## Gallus gallus MAFK – Transcription factor MafK

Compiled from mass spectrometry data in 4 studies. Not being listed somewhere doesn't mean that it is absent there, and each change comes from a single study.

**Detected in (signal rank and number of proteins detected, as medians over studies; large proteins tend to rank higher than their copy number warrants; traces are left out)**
  DT40 cells; #2700 of 5100 (2 studies, 2700 to 2800)
  bursa of Fabricius (Gallus gallus with Reticuloendotheliosis virus); #2900 of 5600 (1 study)

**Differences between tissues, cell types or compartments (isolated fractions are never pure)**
  Gallus gallus embryo cells; migrasomes (collagen) vs cell body: 2.1x lower (n=3)
  Gallus gallus embryo cells; migrasomes (trypsin) vs cell body: 2.1x lower (n=2)